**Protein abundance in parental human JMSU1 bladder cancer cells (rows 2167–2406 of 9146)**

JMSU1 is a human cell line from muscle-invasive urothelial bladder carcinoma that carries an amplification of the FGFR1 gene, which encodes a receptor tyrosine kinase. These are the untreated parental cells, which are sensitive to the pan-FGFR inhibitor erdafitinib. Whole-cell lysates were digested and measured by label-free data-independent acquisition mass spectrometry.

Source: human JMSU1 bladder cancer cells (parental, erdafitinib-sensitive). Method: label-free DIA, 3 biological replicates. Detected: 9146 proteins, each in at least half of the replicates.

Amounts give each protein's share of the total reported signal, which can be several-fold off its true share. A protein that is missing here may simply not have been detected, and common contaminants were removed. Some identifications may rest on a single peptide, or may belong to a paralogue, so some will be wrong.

{"gene": "SPAG9", "description": "C-Jun-amino-terminal kinase-interacting protein 4", "amount (%)": 0.012}
{"gene": "SUCLG2", "description": "Succinate--CoA ligase [GDP-forming] subunit beta, mitochondrial", "amount (%)": 0.012}
{"gene": "VPS18", "description": "Vacuolar protein sorting-associated protein 18 homolog", "amount (%)": 0.012}
{"gene": "HDAC2", "description": "Histone deacetylase 2", "amount (%)": 0.012}
{"gene": "MRPL38", "description": "Large ribosomal subunit protein mL38", "amount (%)": 0.012}
{"gene": "METAP1", "description": "Methionine aminopeptidase 1", "amount (%)": 0.012}
{"gene": "EEF2K", "description": "Eukaryotic elongation factor 2 kinase", "amount (%)": 0.012}
{"gene": "RUFY2", "description": "RUN and FYVE domain-containing protein 2", "amount (%)": 0.012}
{"gene": "IRAK1", "description": "Interleukin-1 receptor-associated kinase 1", "amount (%)": 0.012}
{"gene": "LYPLAL1", "description": "Lysophospholipase-like protein 1", "amount (%)": 0.012}
{"gene": "TIMM8B", "description": "Mitochondrial import inner membrane translocase subunit Tim8 B", "amount (%)": 0.012}
{"gene": "TMEM43", "description": "Transmembrane protein 43", "amount (%)": 0.012}
{"gene": "LAMB3", "description": "Laminin subunit beta-3", "amount (%)": 0.012}
{"gene": "TTC7B", "description": "Tetratricopeptide repeat protein 7B", "amount (%)": 0.012}
{"gene": "ARMC9", "description": "LisH domain-containing protein ARMC9", "amount (%)": 0.012}
{"gene": "RAVER1", "description": "Ribonucleoprotein PTB-binding 1", "amount (%)": 0.012}
{"gene": "DDX42", "description": "ATP-dependent RNA helicase DDX42", "amount (%)": 0.012}
{"gene": "PGAP4", "description": "GPI-N-acetylgalactosamine transferase PGAP4", "amount (%)": 0.012}
{"gene": "GIPC1", "description": "PDZ domain-containing protein GIPC1", "amount (%)": 0.012}
{"gene": "DDX1", "description": "ATP-dependent RNA helicase DDX1", "amount (%)": 0.012}
{"gene": "GTF2F2", "description": "General transcription factor IIF subunit 2", "amount (%)": 0.012}
{"gene": "EIF3L", "description": "Eukaryotic translation initiation factor 3 subunit L", "amount (%)": 0.012}
{"gene": "NACA", "description": "Nascent polypeptide-associated complex subunit alpha, muscle-specific form", "amount (%)": 0.012}
{"gene": "STIL", "description": "SCL-interrupting locus protein", "amount (%)": 0.012}
{"gene": "VRK1", "description": "Serine/threonine-protein kinase VRK1", "amount (%)": 0.012}
{"gene": "CPD", "description": "Carboxypeptidase D", "amount (%)": 0.012}
{"gene": "ABCC1", "description": "Multidrug resistance-associated protein 1", "amount (%)": 0.012}
{"gene": "RAI1", "description": "Retinoic acid-induced protein 1", "amount (%)": 0.012}
{"gene": "MTMR9", "description": "Myotubularin-related protein 9", "amount (%)": 0.012}
{"gene": "B3GALNT2", "description": "UDP-GalNAc:beta-1,3-N-acetylgalactosaminyltransferase 2", "amount (%)": 0.012}
{"gene": "RRP1", "description": "Ribosomal RNA processing protein 1 homolog A", "amount (%)": 0.012}
{"gene": "SF3B2", "description": "Splicing factor 3B subunit 2", "amount (%)": 0.012}
{"gene": "PSMA2", "description": "Proteasome subunit alpha type-2", "amount (%)": 0.012}
{"gene": "ATF6", "description": "Cyclic AMP-dependent transcription factor ATF-6 alpha", "amount (%)": 0.012}
{"gene": "CENPL", "description": "Centromere protein L", "amount (%)": 0.012}
{"gene": "PLEKHA6", "description": "Pleckstrin homology domain-containing family A member 6", "amount (%)": 0.012}
{"gene": "ELP2", "description": "Elongator complex protein 2", "amount (%)": 0.012}
{"gene": "THOC7", "description": "THO complex subunit 7", "amount (%)": 0.012}
{"gene": "C9orf72", "description": "Guanine nucleotide exchange factor C9orf72", "amount (%)": 0.012}
{"gene": "RANBP3", "description": "Ran-binding protein 3", "amount (%)": 0.012}
{"gene": "DYRK1A", "description": "Dual specificity tyrosine-phosphorylation-regulated kinase 1A", "amount (%)": 0.012}
{"gene": "MIF4GD", "description": "MIF4G domain-containing protein", "amount (%)": 0.012}
{"gene": "ABCE1", "description": "ATP-binding cassette sub-family E member 1", "amount (%)": 0.012}
{"gene": "FGF2", "description": "Fibroblast growth factor 2", "amount (%)": 0.012}
{"gene": "BPGM", "description": "Bisphosphoglycerate mutase", "amount (%)": 0.012}
{"gene": "RNH1", "description": "Ribonuclease inhibitor", "amount (%)": 0.012}
{"gene": "SF3B5", "description": "Splicing factor 3B subunit 5", "amount (%)": 0.012}
{"gene": "ITGA5", "description": "Integrin alpha-5", "amount (%)": 0.012}
{"gene": "CHSY1", "description": "Chondroitin sulfate synthase 1", "amount (%)": 0.012}
{"gene": "VCPIP1", "description": "Deubiquitinating protein VCPIP1", "amount (%)": 0.012}
{"gene": "STX12", "description": "Syntaxin-12", "amount (%)": 0.012}
{"gene": "ZNF609", "description": "Zinc finger protein 609", "amount (%)": 0.012}
{"gene": "TRAPPC8", "description": "Trafficking protein particle complex subunit 8", "amount (%)": 0.012}
{"gene": "TXNRD1", "description": "Thioredoxin reductase 1, cytoplasmic", "amount (%)": 0.012}
{"gene": "PNPT1", "description": "Polyribonucleotide nucleotidyltransferase 1, mitochondrial", "amount (%)": 0.012}
{"gene": "BIRC2", "description": "Baculoviral IAP repeat-containing protein 2", "amount (%)": 0.012}
{"gene": "ARHGEF28", "description": "Rho guanine nucleotide exchange factor 28", "amount (%)": 0.012}
{"gene": "ATP5MK", "description": "ATP synthase F(0) complex subunit k, mitochondrial", "amount (%)": 0.012}
{"gene": "CAPN15", "description": "Calpain-15", "amount (%)": 0.012}
{"gene": "CAPN5", "description": "Calpain-5", "amount (%)": 0.012}
{"gene": "OSTC", "description": "Oligosaccharyltransferase complex subunit OSTC", "amount (%)": 0.012}
{"gene": "CTNNAL1", "description": "Alpha-catulin", "amount (%)": 0.012}
{"gene": "C1orf198", "description": "Uncharacterized protein C1orf198", "amount (%)": 0.012}
{"gene": "ASF1B", "description": "Histone chaperone ASF1B", "amount (%)": 0.012}
{"gene": "DLGAP5", "description": "Disks large-associated protein 5", "amount (%)": 0.012}
{"gene": "SASS6", "description": "Spindle assembly abnormal protein 6 homolog", "amount (%)": 0.012}
{"gene": "NOM1", "description": "Nucleolar MIF4G domain-containing protein 1", "amount (%)": 0.012}
{"gene": "CAPG", "description": "Macrophage-capping protein", "amount (%)": 0.012}
{"gene": "RPAP3", "description": "RNA polymerase II-associated protein 3", "amount (%)": 0.012}
{"gene": "ECHS1", "description": "Enoyl-CoA hydratase, mitochondrial", "amount (%)": 0.012}
{"gene": "PPP3CB", "description": "Serine/threonine-protein phosphatase 2B catalytic subunit beta isoform", "amount (%)": 0.012}
{"gene": "HEXB", "description": "Beta-hexosaminidase subunit beta", "amount (%)": 0.012}
{"gene": "EIF4B", "description": "Eukaryotic translation initiation factor 4B", "amount (%)": 0.012}
{"gene": "UBE2S", "description": "Ubiquitin-conjugating enzyme E2 S", "amount (%)": 0.012}
{"gene": "SLC12A2", "description": "Solute carrier family 12 member 2", "amount (%)": 0.012}
{"gene": "TAX1BP1", "description": "Tax1-binding protein 1", "amount (%)": 0.012}
{"gene": "RBM19", "description": "Probable RNA-binding protein 19", "amount (%)": 0.012}
{"gene": "POLR2A", "description": "DNA-directed RNA polymerase II subunit RPB1", "amount (%)": 0.012}
{"gene": "ELP6", "description": "Elongator complex protein 6", "amount (%)": 0.012}
{"gene": "PAFAH1B1", "description": "Platelet-activating factor acetylhydrolase IB subunit beta", "amount (%)": 0.012}
{"gene": "SMPD4", "description": "Sphingomyelin phosphodiesterase 4", "amount (%)": 0.012}
{"gene": "ARHGAP17", "description": "Rho GTPase-activating protein 17", "amount (%)": 0.012}
{"gene": "GCAT", "description": "2-amino-3-ketobutyrate coenzyme A ligase, mitochondrial", "amount (%)": 0.012}
{"gene": "NCOA2", "description": "Nuclear receptor coactivator 2", "amount (%)": 0.012}
{"gene": "SF3A2", "description": "Splicing factor 3A subunit 2", "amount (%)": 0.012}
{"gene": "MZT1", "description": "Mitotic-spindle organizing protein 1", "amount (%)": 0.012}
{"gene": "KMT2B", "description": "Histone-lysine N-methyltransferase 2B", "amount (%)": 0.012}
{"gene": "MEAF6", "description": "Chromatin modification-related protein MEAF6", "amount (%)": 0.012}
{"gene": "TMEM201", "description": "Transmembrane protein 201", "amount (%)": 0.012}
{"gene": "KIF4A", "description": "Chromosome-associated kinesin KIF4A", "amount (%)": 0.012}
{"gene": "TFPT", "description": "TCF3 fusion partner", "amount (%)": 0.012}
{"gene": "NBEA", "description": "Neurobeachin", "amount (%)": 0.012}
{"gene": "GRIPAP1", "description": "GRIP1-associated protein 1", "amount (%)": 0.012}
{"gene": "ASH2L", "description": "Set1/Ash2 histone methyltransferase complex subunit ASH2", "amount (%)": 0.012}
{"gene": "RSU1", "description": "Ras suppressor protein 1", "amount (%)": 0.012}
{"gene": "RBM26", "description": "RNA-binding protein 26", "amount (%)": 0.012}
{"gene": "WDR70", "description": "WD repeat-containing protein 70", "amount (%)": 0.012}
{"gene": "SAFB", "description": "Scaffold attachment factor B1", "amount (%)": 0.012}
{"gene": "AKR7A3", "description": "Aldo-keto reductase family 7 member A3", "amount (%)": 0.012}
{"gene": "EPC2", "description": "Enhancer of polycomb homolog 2", "amount (%)": 0.012}
{"gene": "PSMC5", "description": "26S proteasome regulatory subunit 8", "amount (%)": 0.012}
{"gene": "GLA", "description": "Alpha-galactosidase A", "amount (%)": 0.012}
{"gene": "UPF1", "description": "Regulator of nonsense transcripts 1", "amount (%)": 0.012}
{"gene": "GNE", "description": "Bifunctional UDP-N-acetylglucosamine 2-epimerase/N-acetylmannosamine kinase", "amount (%)": 0.012}
{"gene": "PNN", "description": "Pinin", "amount (%)": 0.012}
{"gene": "HIBCH", "description": "3-hydroxyisobutyryl-CoA hydrolase, mitochondrial", "amount (%)": 0.012}
{"gene": "SCAF4", "description": "SR-related and CTD-associated factor 4", "amount (%)": 0.012}
{"gene": "ANAPC2", "description": "Anaphase-promoting complex subunit 2", "amount (%)": 0.012}
{"gene": "NHLRC2", "description": "NHL repeat-containing protein 2", "amount (%)": 0.012}
{"gene": "HOXA9", "description": "Homeobox protein Hox-A9", "amount (%)": 0.012}
{"gene": "VTA1", "description": "Vacuolar protein sorting-associated protein VTA1 homolog", "amount (%)": 0.012}
{"gene": "KCTD10", "description": "BTB/POZ domain-containing adapter for CUL3-mediated RhoA degradation protein 3", "amount (%)": 0.012}
{"gene": "DPY30", "description": "Protein dpy-30 homolog", "amount (%)": 0.012}
{"gene": "AGK", "description": "Acylglycerol kinase, mitochondrial", "amount (%)": 0.012}
{"gene": "PIP4P2", "description": "Type 2 phosphatidylinositol 4,5-bisphosphate 4-phosphatase", "amount (%)": 0.012}
{"gene": "PUM1", "description": "Pumilio homolog 1", "amount (%)": 0.012}
{"gene": "ARMC6", "description": "Armadillo repeat-containing protein 6", "amount (%)": 0.012}
{"gene": "RCOR3", "description": "REST corepressor 3", "amount (%)": 0.012}
{"gene": "NHERF1", "description": "Na(+)/H(+) exchange regulatory cofactor NHE-RF1", "amount (%)": 0.012}
{"gene": "CCDC88C", "description": "Protein Daple", "amount (%)": 0.012}
{"gene": "DSN1", "description": "Kinetochore-associated protein DSN1 homolog", "amount (%)": 0.012}
{"gene": "PDF", "description": "Peptide deformylase, mitochondrial", "amount (%)": 0.012}
{"gene": "LRBA", "description": "Lipopolysaccharide-responsive and beige-like anchor protein", "amount (%)": 0.012}
{"gene": "DECR2", "description": "Peroxisomal 2,4-dienoyl-CoA reductase [(3E)-enoyl-CoA-producing]", "amount (%)": 0.012}
{"gene": "PARD3", "description": "Partitioning defective 3 homolog", "amount (%)": 0.012}
{"gene": "AAR2", "description": "Protein AAR2 homolog", "amount (%)": 0.012}
{"gene": "DBN1", "description": "Drebrin", "amount (%)": 0.012}
{"gene": "YIPF4", "description": "Protein YIPF4", "amount (%)": 0.012}
{"gene": "RNF214", "description": "RING finger protein 214", "amount (%)": 0.012}
{"gene": "CHMP1A", "description": "Charged multivesicular body protein 1a", "amount (%)": 0.012}
{"gene": "RAB5A", "description": "Ras-related protein Rab-5A", "amount (%)": 0.012}
{"gene": "REXO2", "description": "Oligoribonuclease, mitochondrial", "amount (%)": 0.012}
{"gene": "STIM2", "description": "Stromal interaction molecule 2", "amount (%)": 0.012}
{"gene": "ACVR1B", "description": "Activin receptor type-1B", "amount (%)": 0.012}
{"gene": "PDSS1", "description": "All trans-polyprenyl-diphosphate synthase PDSS1", "amount (%)": 0.012}
{"gene": "PRP4K", "description": "Serine/threonine-protein kinase PRP4 homolog", "amount (%)": 0.012}
{"gene": "TIAL1", "description": "Nucleolysin TIAR", "amount (%)": 0.012}
{"gene": "SRPX", "description": "Sushi repeat-containing protein SRPX", "amount (%)": 0.012}
{"gene": "ZNF66", "description": "Zinc finger protein 66", "amount (%)": 0.012}
{"gene": "C2CD2L", "description": "Phospholipid transfer protein C2CD2L", "amount (%)": 0.012}
{"gene": "SMCHD1", "description": "Structural maintenance of chromosomes flexible hinge domain-containing protein 1", "amount (%)": 0.012}
{"gene": "MARK2", "description": "Serine/threonine-protein kinase MARK2", "amount (%)": 0.012}
{"gene": "DEF6", "description": "Differentially expressed in FDCP 6 homolog", "amount (%)": 0.012}
{"gene": "PTPN14", "description": "Tyrosine-protein phosphatase non-receptor type 14", "amount (%)": 0.012}
{"gene": "ZFR", "description": "Zinc finger RNA-binding protein", "amount (%)": 0.012}
{"gene": "ARFIP1", "description": "Arfaptin-1", "amount (%)": 0.012}
{"gene": "HNRNPLL", "description": "Heterogeneous nuclear ribonucleoprotein L-like", "amount (%)": 0.012}
{"gene": "MCAM", "description": "Cell surface glycoprotein MUC18", "amount (%)": 0.012}
{"gene": "NEXN", "description": "Nexilin", "amount (%)": 0.012}
{"gene": "ABHD17B", "description": "Alpha/beta hydrolase domain-containing protein 17B", "amount (%)": 0.012}
{"gene": "IDH3A", "description": "Isocitrate dehydrogenase [NAD] subunit alpha, mitochondrial", "amount (%)": 0.012}
{"gene": "PDHB", "description": "Pyruvate dehydrogenase E1 component subunit beta, mitochondrial", "amount (%)": 0.012}
{"gene": "C1orf226", "description": "Uncharacterized protein C1orf226", "amount (%)": 0.012}
{"gene": "CCNH", "description": "Cyclin-H", "amount (%)": 0.012}
{"gene": "RASAL2", "description": "Ras GTPase-activating protein nGAP", "amount (%)": 0.012}
{"gene": "WDR76", "description": "WD repeat-containing protein 76", "amount (%)": 0.012}
{"gene": "ARHGEF18", "description": "Rho guanine nucleotide exchange factor 18", "amount (%)": 0.012}
{"gene": "HEATR6", "description": "HEAT repeat-containing protein 6", "amount (%)": 0.012}
{"gene": "TULP3", "description": "Tubby-related protein 3", "amount (%)": 0.012}
{"gene": "SERPINB1", "description": "Leukocyte elastase inhibitor", "amount (%)": 0.012}
{"gene": "IGF2BP2", "description": "Insulin-like growth factor 2 mRNA-binding protein 2", "amount (%)": 0.012}
{"gene": "PC", "description": "Pyruvate carboxylase, mitochondrial", "amount (%)": 0.012}
{"gene": "PCNP", "description": "PEST proteolytic signal-containing nuclear protein", "amount (%)": 0.012}
{"gene": "MRPS25", "description": "Small ribosomal subunit protein mS25", "amount (%)": 0.012}
{"gene": "CEP290", "description": "Centrosomal protein of 290 kDa", "amount (%)": 0.012}
{"gene": "LSM8", "description": "U6 snRNA-associated Sm-like protein LSm8", "amount (%)": 0.012}
{"gene": "EIF1AX", "description": "Eukaryotic translation initiation factor 1A, X-chromosomal", "amount (%)": 0.012}
{"gene": "BAZ1B", "description": "Tyrosine-protein kinase BAZ1B", "amount (%)": 0.012}
{"gene": "ATF6B", "description": "Cyclic AMP-dependent transcription factor ATF-6 beta", "amount (%)": 0.012}
{"gene": "SAE1", "description": "SUMO-activating enzyme subunit 1", "amount (%)": 0.012}
{"gene": "FOSL2", "description": "Fos-related antigen 2", "amount (%)": 0.012}
{"gene": "USP15", "description": "Ubiquitin carboxyl-terminal hydrolase 15", "amount (%)": 0.012}
{"gene": "KARS1", "description": "Lysine--tRNA ligase", "amount (%)": 0.012}
{"gene": "MIS18BP1", "description": "Mis18-binding protein 1", "amount (%)": 0.012}
{"gene": "SPAG5", "description": "Sperm-associated antigen 5", "amount (%)": 0.012}
{"gene": "RHBDD1", "description": "Rhomboid-related protein 4", "amount (%)": 0.012}
{"gene": "CGAS", "description": "Cyclic GMP-AMP synthase", "amount (%)": 0.012}
{"gene": "CARS1", "description": "Cysteine--tRNA ligase, cytoplasmic", "amount (%)": 0.012}
{"gene": "ATP6V0A1", "description": "V-type proton ATPase 116 kDa subunit a 1", "amount (%)": 0.012}
{"gene": "GALM", "description": "Galactose mutarotase", "amount (%)": 0.012}
{"gene": "PSMG4", "description": "Proteasome assembly chaperone 4", "amount (%)": 0.012}
{"gene": "SPECC1", "description": "Cytospin-B", "amount (%)": 0.012}
{"gene": "NEK9", "description": "Serine/threonine-protein kinase Nek9", "amount (%)": 0.012}
{"gene": "TAOK2", "description": "Serine/threonine-protein kinase TAO2", "amount (%)": 0.012}
{"gene": "MAP3K21", "description": "Mitogen-activated protein kinase kinase kinase 21", "amount (%)": 0.012}
{"gene": "KCTD12", "description": "BTB/POZ domain-containing protein KCTD12", "amount (%)": 0.012}
{"gene": "FAM3A", "description": "Protein FAM3A", "amount (%)": 0.012}
{"gene": "MAT2A", "description": "S-adenosylmethionine synthase isoform type-2", "amount (%)": 0.012}
{"gene": "THOC3", "description": "THO complex subunit 3", "amount (%)": 0.012}
{"gene": "SOWAHC", "description": "Ankyrin repeat domain-containing protein SOWAHC", "amount (%)": 0.012}
{"gene": "PACSIN2", "description": "Protein kinase C and casein kinase substrate in neurons protein 2", "amount (%)": 0.012}
{"gene": "MFHAS1", "description": "Malignant fibrous histiocytoma-amplified sequence 1", "amount (%)": 0.012}
{"gene": "ZNF788P", "description": "Putative KRAB domain-containing protein ZNF788", "amount (%)": 0.012}
{"gene": "PNPLA6", "description": "Patatin-like phospholipase domain-containing protein 6", "amount (%)": 0.012}
{"gene": "SGPL1", "description": "Sphingosine-1-phosphate lyase 1", "amount (%)": 0.012}
{"gene": "GOLGA1", "description": "Golgin subfamily A member 1", "amount (%)": 0.012}
{"gene": "TMBIM6", "description": "Bax inhibitor 1", "amount (%)": 0.012}
{"gene": "RUFY1", "description": "RUN and FYVE domain-containing protein 1", "amount (%)": 0.012}
{"gene": "SRP68", "description": "Signal recognition particle subunit SRP68", "amount (%)": 0.012}
{"gene": "ATG16L1", "description": "Autophagy-related protein 16-1", "amount (%)": 0.012}
{"gene": "DVL2", "description": "Segment polarity protein dishevelled homolog DVL-2", "amount (%)": 0.012}
{"gene": "ABI1", "description": "Abl interactor 1", "amount (%)": 0.011}
{"gene": "ADH5", "description": "Alcohol dehydrogenase class-3", "amount (%)": 0.011}
{"gene": "MGST1", "description": "Microsomal glutathione S-transferase 1", "amount (%)": 0.011}
{"gene": "PTPN21", "description": "Tyrosine-protein phosphatase non-receptor type 21", "amount (%)": 0.011}
{"gene": "PIGS", "description": "GPI-anchor transamidase component PIGS", "amount (%)": 0.011}
{"gene": "PIBF1", "description": "Progesterone-induced-blocking factor 1", "amount (%)": 0.011}
{"gene": "RIDA", "description": "2-iminobutanoate/2-iminopropanoate deaminase", "amount (%)": 0.011}
{"gene": "WDR75", "description": "WD repeat-containing protein 75", "amount (%)": 0.011}
{"gene": "MRPL9", "description": "Large ribosomal subunit protein bL9m", "amount (%)": 0.011}
{"gene": "WASHC2A", "description": "WASH complex subunit 2A", "amount (%)": 0.011}
{"gene": "NSD2", "description": "Histone-lysine N-methyltransferase NSD2", "amount (%)": 0.011}
{"gene": "NOTCH3", "description": "Neurogenic locus notch homolog protein 3", "amount (%)": 0.011}
{"gene": "KPNA2", "description": "Importin subunit alpha-1", "amount (%)": 0.011}
{"gene": "POLR3B", "description": "DNA-directed RNA polymerase III subunit RPC2", "amount (%)": 0.011}
{"gene": "QARS1", "description": "Glutamine--tRNA ligase", "amount (%)": 0.011}
{"gene": "OPLAH", "description": "5-oxoprolinase", "amount (%)": 0.011}
{"gene": "PSMD8", "description": "26S proteasome non-ATPase regulatory subunit 8", "amount (%)": 0.011}
{"gene": "RAP1A", "description": "Ras-related protein Rap-1A", "amount (%)": 0.011}
{"gene": "NAP1L4", "description": "Nucleosome assembly protein 1-like 4", "amount (%)": 0.011}
{"gene": "METTL3", "description": "N(6)-adenosine-methyltransferase catalytic subunit METTL3", "amount (%)": 0.011}
{"gene": "DDX24", "description": "ATP-dependent RNA helicase DDX24", "amount (%)": 0.011}
{"gene": "TAF7", "description": "Transcription initiation factor TFIID subunit 7", "amount (%)": 0.011}
{"gene": "TAF2", "description": "Transcription initiation factor TFIID subunit 2", "amount (%)": 0.011}
{"gene": "SLC39A10", "description": "Zinc transporter ZIP10", "amount (%)": 0.011}
{"gene": "ANXA4", "description": "Annexin A4", "amount (%)": 0.011}
{"gene": "CHMP7", "description": "Charged multivesicular body protein 7", "amount (%)": 0.011}
{"gene": "RAB5B", "description": "Ras-related protein Rab-5B", "amount (%)": 0.011}
{"gene": "ZNF646", "description": "Zinc finger protein 646", "amount (%)": 0.011}
{"gene": "AURKA", "description": "Aurora kinase A", "amount (%)": 0.011}
{"gene": "DCAF7", "description": "DDB1- and CUL4-associated factor 7", "amount (%)": 0.011}
{"gene": "TRIM26", "description": "Tripartite motif-containing protein 26", "amount (%)": 0.011}
{"gene": "VPS4A", "description": "Vacuolar protein sorting-associated protein 4A", "amount (%)": 0.011}
{"gene": "EARS2", "description": "Nondiscriminating glutamyl-tRNA synthetase EARS2, mitochondrial", "amount (%)": 0.011}
{"gene": "MTR", "description": "Methionine synthase", "amount (%)": 0.011}
{"gene": "MMAB", "description": "Corrinoid adenosyltransferase MMAB", "amount (%)": 0.011}
{"gene": "EIF3F", "description": "Eukaryotic translation initiation factor 3 subunit F", "amount (%)": 0.011}
{"gene": "P4HA2", "description": "Prolyl 4-hydroxylase subunit alpha-2", "amount (%)": 0.011}
{"gene": "KCNMA1", "description": "Calcium-activated potassium channel subunit alpha-1", "amount (%)": 0.011}
{"gene": "TSC1", "description": "Hamartin", "amount (%)": 0.011}